# Selenok (Selenoprotein K), Mus musculus

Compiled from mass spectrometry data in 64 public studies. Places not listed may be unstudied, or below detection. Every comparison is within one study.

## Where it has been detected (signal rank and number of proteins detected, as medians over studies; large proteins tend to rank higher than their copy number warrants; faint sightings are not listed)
  microglia | rank 1100 of 6000 (3 studies, 58 to 4800)
  Paneth cells (Mus musculus with Salmonella enterica) | rank 1700 of 4600 (1 study)
  mast cells | rank 2300 of 6600 (1 study)
  Paneth cells | rank 1900 of 4600 (1 study)
  pancreas | rank 2900 of 7400 (2 studies, 2400 to 3500)
  cardiac outflow tract | rank 2800 of 6200 (1 study)
  hepatocytes | rank 2800 of 5300 (2 studies, 2600 to 3100)
  pancreatic islets | rank 3800 of 8500 (2 studies, 1900 to 5800)
  leukemia stem cells | rank 3200 of 6100 (2 studies, 2200 to 4300)
  CD8+ T cells | rank 3500 of 7000 (4 studies, 2900 to 3800)
  spinal cord stem cell cultures | rank 3800 of 7700 (1 study)
  cytotoxic T cells | rank 3300 of 5800 (2 studies, 3200 to 3300)
  colon | rank 4400 of 9400 (2 studies, 3500 to 5300)
  J774A.1 cells | rank 3500 of 5900 (1 study)
  brain endothelial cells | rank 4100 of 7200 (1 study)
  embryonic fibroblasts | rank 4100 of 7300 (6 studies, 2700 to 5000)
  MIN6 cells | rank 4400 of 8300 (1 study)
  liver | rank 4000 of 6600 (10 studies, middle half 3900 to 4300)
  Neuro-2a cells | rank 4200 of 7200 (2 studies, 4100 to 4400)
  CD4+ T cells | rank 4200 of 7100 (3 studies, 4100 to 4300)
  kidney | rank 4600 of 7800 (2 studies, 4100 to 5100)
  hematopoietic progenitor cells | rank 4300 of 6600 (1 study)
  spleen | rank 4700 of 7800 (2 studies, 4600 to 4800)
  cerebellum | rank 4400 of 6900 (1 study)
  cultured microglia | rank 4500 of 7000 (1 study)
  bone marrow-derived macrophages | rank 4400 of 6600 (2 studies, 3200 to 5600)
  fibroblasts | rank 5000 of 7900 (1 study)
  hippocampal neurons | rank 5300 of 8000 (1 study)
  spinal cord macrophages | rank 5800 of 8400 (1 study)
  visceral adipose tissue | rank 6000 of 8700 (1 study)
  brain | rank 6400 of 9100 (2 studies, 5800 to 6900)

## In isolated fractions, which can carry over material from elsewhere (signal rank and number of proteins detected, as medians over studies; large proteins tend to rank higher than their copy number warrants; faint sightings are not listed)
  bone marrow, membranes | rank 1900 of 8500 (1 study)

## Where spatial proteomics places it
  endoplasmic reticulum and golgi apparatus | E14TG2a cells

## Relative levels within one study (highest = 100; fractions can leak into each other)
  fractions of neural stem cells: nucleus 100, whole 84, cytosol 46

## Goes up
  activated vs naive [primary B cells from mouse lymph nodes]: 4.1x (n=3)
  LPS and IL-4 (24 h) vs naive [CD19+ B cells sorted from lymph nodes of adult C57BL/6 mice]: 3.5x (n=3)
  CD3/CD28 activation for 24 h vs non-stimulated, empty vector [primary CD4+ T cells from mice transduced with an empty vector]: 2x (n=4)
  CD3/CD28 activation for 48 h vs non-stimulated, empty vector [primary CD4+ T cells from mice transduced with an empty vector]: 2.6x (n=4)
  CD3/CD28 stimulation for 48 h vs not stimulated, Foxk1 knockout [CD8+ T cells from wild-type mice]: 1.6x (n=4)
  wild-type C. rodentium-attached cells (6 dpi) vs uninfected [EpCAM+ colonic epithelial cells sorted from distal colon of C57BL/6 mice]: 2x (n=3)
  CRM12 C. rodentium-attached cells (6 dpi) vs uninfected [EpCAM+ colonic epithelial cells sorted from distal colon of C57BL/6 mice]: 2x (n=3)
  CYLD-deficient vs wild-type, day 3 of reprogramming [mouse embryonic fibroblasts and early iPSC colonies during reprogramming with Yamanaka factors]: 1.8x (n=3)
  96 h vs 0 h [mouse embryonic stem cell-derived gastruloids]: quantified only in 96 h (n=3)
  postnatal day 10 vs day 5 [oocytes isolated from mouse ovaries]: 4.3x (n=6)

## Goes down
  Compound 27 Elovl1 inhibitor (7 days) vs vehicle [membrane fraction of bone marrow cells from INR leukemic mice co-cultured with bone marrow endothelial cells]: 2x (n=3)
  cycloheximide vs none, during 4.5 h anti-CD3 restimulation, wild type [in vitro activated cytotoxic T lymphocytes from mouse, maintained in IL-2]: 1.6x (n=4)
  cycloheximide vs none, during 4.5 h anti-CD3 restimulation, Usp30 knockout [in vitro activated cytotoxic T lymphocytes from mouse, maintained in IL-2]: 1.7x (n=4)
  day 3 vs day 0 of reprogramming, wild-type [mouse embryonic fibroblasts and early iPSC colonies during reprogramming with Yamanaka factors]: 3.5x (n=3)
  day 3 vs day 0 of reprogramming, CYLD-deficient [mouse embryonic fibroblasts and early iPSC colonies during reprogramming with Yamanaka factors]: 2.5x (n=3)
  200 nM halofuginone (5 h) vs untreated, in eIF2α S/S cells [mouse embryonic fibroblasts with wild-type eIF2α (S/S)]: 1.3x (n=2)
  200 nM halofuginone (5 h) vs untreated, in eIF2α A/A cells [mouse embryonic fibroblasts with non-phosphorylatable eIF2α (S51A, A/A)]: 1.3x (n=2)
  IRE1 knockout vs wild type [murine T cells]: 1.6x (n=3)

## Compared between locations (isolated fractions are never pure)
  nucleus vs cytosol [mouse neural stem cells]: 2x higher (n=4)